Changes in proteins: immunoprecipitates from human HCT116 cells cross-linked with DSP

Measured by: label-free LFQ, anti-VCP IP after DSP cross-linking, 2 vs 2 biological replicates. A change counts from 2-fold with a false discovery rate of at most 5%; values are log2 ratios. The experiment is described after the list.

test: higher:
- AMFR, E3 ubiquitin-protein ligase AMFR [Q9UKV5] [+5.3, 2/2 agree, q=0.0004]
- PHB1, Prohibitin 1 [P35232] [+5.0, 2/2 agree, q=0.0005]
- FAF2, FAS-associated factor 2 [Q96CS3] [+4.9, 2/2 agree, q=4e-05]
- HSD17B4, Peroxisomal multifunctional enzyme type 2 [P51659] [+4.9, 2/2 agree, q=0.008]
- TFRC, Transferrin receptor protein 1 [P02786] [+4.4, 2/2 agree, q=6e-05]
- TUBB4B/TUBB4A, Tubulin beta-4B chain [P68371] [+4.3, 2/2 agree, q=8e-05]
- AP2A1, AP-2 complex subunit alpha-1 [O95782] [+3.6, 2/2 agree, q=0.0001]
- SEL1L, Protein sel-1 homolog 1 [Q9UBV2] [+3.6, 2/2 agree, q=8e-05]
- MYO1B, Unconventional myosin-Ib [O43795] [+3.5, 2/2 agree, q=8e-05]
- MSN, Moesin [P26038] [+3.4, 2/2 agree, q=0.003]
- ACTA1/ACTC1/ACTG2/…, Actin, alpha skeletal muscle [P68133] [+3.3, 2/2 agree, q=4e-05]
- SNRNP200, U5 small nuclear ribonucleoprotein 200 kDa helicase [O75643] [+3.3, 2/2 agree, q=0.002]
- ATAD3A/ATAD3B, ATPase family AAA domain-containing protein 3A [Q9NVI7] [+3.3, 2/2 agree, q=0.0002]
- COPB2, Coatomer subunit beta' [P35606] [+3.2, 2/2 agree, q=0.0005]
- FAF1, FAS-associated factor 1 [Q9UNN5] [+3.2, 2/2 agree, q=0.0008]
- ALDH18A1, Delta-1-pyrroline-5-carboxylate synthase [P54886] [+3.0, 2/2 agree, q=0.0002]
- COPG1, Coatomer subunit gamma-1 [Q9Y678] [+2.9, 2/2 agree, q=0.0003]
- ACTR3, Actin-related protein 3 [P61158] [+2.9, 2/2 agree, q=0.0008]
- LRRC59, Leucine-rich repeat-containing protein 59 [Q96AG4] [+2.9, 2/2 agree, q=0.0003]
- MYO1C, Unconventional myosin-Ic [O00159] [+2.8, 2/2 agree, q=0.0003]
- ERLIN1, Erlin-1 [O75477] [+2.8, 2/2 agree, q=0.0003]
- IMMT, MICOS complex subunit MIC60 [Q16891] [+2.8, 2/2 agree, q=0.0001]
- EPHA2, Ephrin type-A receptor 2 [P29317] [+2.7, 2/2 agree, q=0.0004]
- UFD1, Ubiquitin recognition factor in ER-associated degradation protein 1 [Q92890] [+2.7, 2/2 agree, q=7e-05]
- ACTR2, Actin-related protein 2 [P61160] [+2.6, 2/2 agree, q=0.0003]
- CCT3, T-complex protein 1 subunit gamma [P49368] [+2.5, 2/2 agree, q=0.0005]
- TUBB/TUBB2B/TUBB2A/…, Tubulin beta chain [P07437] [+2.4, 2/2 agree, q=0.0005]
- ERLIN2, Erlin-2 [O94905] [+2.4, 2/2 agree, q=0.004]
- CTNNB1, Catenin beta-1 [P35222] [+2.4, 2/2 agree, q=0.0004]
- EPS8, Epidermal growth factor receptor kinase substrate 8 [Q12929] [+2.4, 2/2 agree, q=0.001]
- EZR, Ezrin [P15311] [+2.3, 2/2 agree, q=4e-05]
- PLS3, Plastin-3 [P13797] [+2.3, 2/2 agree, q=0.0003]
- NPLOC4, Nuclear protein localization protein 4 homolog [Q8TAT6] [+2.3, 2/2 agree, q=4e-05]
- DDB1, DNA damage-binding protein 1 [Q16531] [+2.3, 2/2 agree, q=0.002]
- H3C15/H3-4/H3-3A/…, Histone H3.2 [Q71DI3] [+2.2, 2/2 agree, q=8e-05]
- DYNLL2, Dynein light chain 2, cytoplasmic [Q96FJ2] [+2.2, 2/2 agree, q=0.0004]
- TUBA1B, Tubulin alpha-1B chain [P68363] [+2.2, 2/2 agree, q=0.0003]
- MYOF, Myoferlin [Q9NZM1] [+2.2, 2/2 agree, q=0.004]
- PPP1CA, Serine/threonine-protein phosphatase PP1-alpha catalytic subunit [P62136] [+2.2, 2/2 agree, q=0.0003]
- CCT2, T-complex protein 1 subunit beta [P78371] [+2.2, 2/2 agree, q=0.007]
- CAPZA2, F-actin-capping protein subunit alpha-2 [P47755] [+2.2, 2/2 agree, q=0.01]
- CLTC, Clathrin heavy chain 1 [Q00610] [+2.1, 2/2 agree, q=0.001]
- CCT8, T-complex protein 1 subunit theta [P50990] [+1.9, 2/2 agree, q=0.0003]
- ACTG1, Actin, cytoplasmic 2 [P63261] [+1.9, 2/2 agree, q=6e-05]
- KPNB1, Importin subunit beta-1 [Q14974] [+1.9, 2/2 agree, q=0.0008]
- CTNNA1, Catenin alpha-1 [P35221] [+1.9, 2/2 agree, q=0.0003]
- XRCC6, X-ray repair cross-complementing protein 6 [P12956] [+1.9, 2/2 agree, q=0.004]
- SPTBN1, Spectrin beta chain, non-erythrocytic 1 [Q01082] [+1.9, 2/2 agree, q=0.006]
- STOML2, Stomatin-like protein 2, mitochondrial [Q9UJZ1] [+1.8, 2/2 agree, q=0.0005]
- FASN, Fatty acid synthase [P49327] [+1.8, 2/2 agree, q=0.002]
- TLN1, Talin-1 [Q9Y490] [+1.8, 2/2 agree, q=0.0005]
- VCL, Vinculin [P18206] [+1.8, 2/2 agree, q=0.001]
- CCT5, T-complex protein 1 subunit epsilon [P48643] [+1.7, 2/2 agree, q=0.0007]
- SEPTIN2, Septin-2 [Q15019] [+1.7, 2/2 agree, q=0.0005]
- MYH9, Myosin-9 [P35579] [+1.7, 2/2 agree, q=0.0003]
- TRAFD1, TRAF-type zinc finger domain-containing protein 1 [O14545] [+1.7, 2/2 agree, q=0.006]
- SPTAN1, Spectrin alpha chain, non-erythrocytic 1 [Q13813] [+1.7, 2/2 agree, q=0.0005]
- HP1BP3, Heterochromatin protein 1-binding protein 3 [Q5SSJ5] [+1.7, 2/2 agree, q=0.001]
- NUP133, Nuclear pore complex protein Nup133 [Q8WUM0] [+1.6, 2/2 agree, q=0.009]
- ARCN1, Coatomer subunit delta [P48444] [+1.6, 2/2 agree, q=0.0008]
- PARP1, Poly [ADP-ribose] polymerase 1 [P09874] [+1.6, 2/2 agree, q=0.0007]
- EIF4G1, Eukaryotic translation initiation factor 4 gamma 1 [Q04637] [+1.5, 2/2 agree, q=0.001]
- SSBP1, Single-stranded DNA-binding protein, mitochondrial [Q04837] [+1.5, 2/2 agree, q=0.004]
- MYL12A/MYL12B, Myosin regulatory light chain 12A [P19105] [+1.5, 2/2 agree, q=0.0003]
- EIF4A1/EIF4A2, Eukaryotic initiation factor 4A-I [P60842] [+1.4, 2/2 agree, q=0.0009]
- PPP2R1A, Serine/threonine-protein phosphatase 2A 65 kDa regulatory subunit A alpha isoform [P30153] [+1.4, 2/2 agree, q=0.0008]
- EFTUD2, 116 kDa U5 small nuclear ribonucleoprotein component [Q15029] [+1.4, 2/2 agree, q=0.001]
- RPL14, Large ribosomal subunit protein eL14 [P50914] [+1.4, 2/2 agree, q=0.001]
- RUVBL1, RuvB-like 1 [Q9Y265] [+1.4, 2/2 agree, q=0.0003]
- HGS, Hepatocyte growth factor-regulated tyrosine kinase substrate [O14964] [+1.4, 2/2 agree, q=0.002]
- SEPTIN10, Septin-10 [Q9P0V9] [+1.4, 2/2 agree, q=0.003]
- RPS3A, Small ribosomal subunit protein eS1 [P61247] [+1.4, 2/2 agree, q=0.0008]
- PSMD1, 26S proteasome non-ATPase regulatory subunit 1 [Q99460] [+1.4, 2/2 agree, q=0.005]
- NUP210, Nuclear pore membrane glycoprotein 210 [Q8TEM1] [+1.4, 2/2 agree, q=0.002]
- EMD, Emerin [P50402] [+1.3, 2/2 agree, q=0.001]
- PCBP2/PCBP3, Poly(rC)-binding protein 2 [Q15366] [+1.3, 2/2 agree, q=0.0008]
- ATP5PO, ATP synthase peripheral stalk subunit OSCP, mitochondrial [P48047] [+1.3, 2/2 agree, q=0.002]
- TCP1, T-complex protein 1 subunit alpha [P17987] [+1.3, 2/2 agree, q=0.003]
- HSPA1A, Heat shock 70 kDa protein 1A [P08107] [+1.2, 2/2 agree, q=0.0003]
- SEPTIN9, Septin-9 [Q9UHD8] [+1.2, 2/2 agree, q=0.0008]
- EIF4A3, Eukaryotic initiation factor 4A-III [P38919] [+1.2, 2/2 agree, q=0.0008]
- SUPT16H, FACT complex subunit SPT16 [Q9Y5B9] [+1.2, 2/2 agree, q=0.02]
- SLC25A5/SLC25A6/SLC25A4/…, ADP/ATP translocase 2 [P05141] [+1.2, 2/2 agree, q=0.003]
- YWHAE, 14-3-3 protein epsilon [P62258] [+1.2, 2/2 agree, q=0.0004]
- ACTN1, Alpha-actinin-1 [P12814] [+1.2, 2/2 agree, q=0.0003]
- NHERF1, Na(+)/H(+) exchange regulatory cofactor NHE-RF1 [O14745] [+1.2, 2/2 agree, q=0.02]
- ACTN4, Alpha-actinin-4 [O43707] [+1.2, 2/2 agree, q=0.0003]
- ITGB4, Integrin beta-4 [P16144] [+1.2, 2/2 agree, q=0.0008]
- RPS16, Small ribosomal subunit protein uS9 [P62249] [+1.1, 2/2 agree, q=0.002]
- DDX21, Nucleolar RNA helicase 2 [Q9NR30] [+1.1, 2/2 agree, q=0.0008]
- CTNND1, Catenin delta-1 [O60716] [+1.1, 2/2 agree, q=0.0005]
- MYH10, Myosin-10 [P35580] [+1.1, 2/2 agree, q=0.0009]
- TKT, Transketolase [P29401] [+1.1, 2/2 agree, q=0.001]
- EEF2, Elongation factor 2 [P13639] [+1.1, 2/2 agree, q=0.0007]
- TMPO, Lamina-associated polypeptide 2, isoforms beta/gamma [P42167] [+1.1, 2/2 agree, q=0.0007]
- YWHAQ, 14-3-3 protein theta [P27348] [+1.1, 2/2 agree, q=0.001]
- RPL23, Large ribosomal subunit protein uL14 [P62829] [+1.1, 2/2 agree, q=0.001]
- RPN1, Dolichyl-diphosphooligosaccharide--protein glycosyltransferase subunit 1 [P04843] [+1.0, 2/2 agree, q=0.0005]
- NUP155, Nuclear pore complex protein Nup155 [O75694] [+1.0, 2/2 agree, q=0.0008]
- SKP1, S-phase kinase-associated protein 1 [P63208] [+1.0, 2/2 agree, q=0.003]
- XRCC5, X-ray repair cross-complementing protein 5 [P13010] [+1.0, 2/2 agree, q=0.002]

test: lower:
- UBXN1, UBX domain-containing protein 1 [Q04323] [-3.1, 2/2 agree, q=5e-05]
- RALY, RNA-binding protein Raly [Q9UKM9] [-2.9, 2/2 agree, q=0.0002]
- PSMD4, 26S proteasome non-ATPase regulatory subunit 4 [P55036] [-2.8, 2/2 agree, q=0.0002]
- PLAA, Phospholipase A-2-activating protein [Q9Y263] [-2.4, 2/2 agree, q=0.0003]
- UBQLN1, Ubiquilin-1 [Q9UMX0] [-2.2, 2/2 agree, q=0.0003]
- PSMA6, Proteasome subunit alpha type-6 [P60900] [-1.9, 2/2 agree, q=0.0005]
- VCPIP1, Deubiquitinating protein VCPIP1 [Q96JH7] [-1.8, 2/2 agree, q=0.005]
- ASPSCR1, Tether containing UBX domain for GLUT4 [Q9BZE9] [-1.8, 2/2 agree, q=0.0002]
- PSMC2, 26S proteasome regulatory subunit 7 [P35998] [-1.8, 2/2 agree, q=0.0008]
- DDI2, Protein DDI1 homolog 2 [Q5TDH0] [-1.7, 2/2 agree, q=0.0008]
- PSMC5, 26S proteasome regulatory subunit 8 [P62195] [-1.6, 2/2 agree, q=0.0008]
- PSMA5, Proteasome subunit alpha type-5 [P28066] [-1.6, 2/2 agree, q=0.0008]
- ADRM1, Proteasomal ubiquitin receptor ADRM1 [Q16186] [-1.6, 2/2 agree, q=0.0008]
- RPS14, Small ribosomal subunit protein uS11 [P62263] [-1.5, 2/2 agree, q=0.0003]
- NSFL1C, NSFL1 cofactor p47 [Q9UNZ2] [-1.3, 2/2 agree, q=0.0002]
- SRSF1, Serine/arginine-rich splicing factor 1 [Q07955] [-1.3, 2/2 agree, q=0.0007]
- PSMC4, 26S proteasome regulatory subunit 6B [P43686] [-1.2, 2/2 agree, q=0.001]
- PSMC1, 26S proteasome regulatory subunit 4 [P62191] [-1.2, 2/2 agree, q=0.01]
- PSMB7, Proteasome subunit beta type-7 [Q99436] [-1.2, 2/2 agree, q=0.007]
- EBNA1BP2, Probable rRNA-processing protein EBP2 [Q99848] [-1.1, 2/2 agree, q=0.001]
- RBM4/RBM4B, RNA-binding protein 4 [Q9BWF3] [-1.0, 2/2 agree, q=0.001]
- NOLC1, Nucleolar and coiled-body phosphoprotein 1 [Q14978] [-1.0, 2/2 agree, q=0.0008]
- SRSF6, Serine/arginine-rich splicing factor 6 [Q13247] [-1.0, 2/2 agree, q=0.002]
- DNTTIP2, Deoxynucleotidyltransferase terminal-interacting protein 2 [Q5QJE6] [-1.0, 2/2 agree, q=0.006]
- PABPN1, Polyadenylate-binding protein 2 [Q86U42] [-1.0, 2/2 agree, q=0.002]

What differed: NMS873 (4 h) vs DMSO. NMS873 is an allosteric inhibitor that locks the ATPase VCP (p97) and can trap it on some cofactors and substrates while releasing others. HCT116 cells were treated with 10 µM NMS873 or with DMSO for 4 h and cross-linked with DSP. VCP was then immunoprecipitated to compare what co-purifies with it under each condition.

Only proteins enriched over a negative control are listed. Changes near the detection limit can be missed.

Partners involved in ER-associated degradation, including AMFR, FAF2, SEL1L, ERLIN1, ERLIN2 and UFD1, rise with the inhibitor. UBXN1, NSFL1C (p47), PLAA, ASPSCR1, VCPIP1 and many 26S proteasome subunits fall. This resembles the known cofactor remodelling caused by this inhibitor.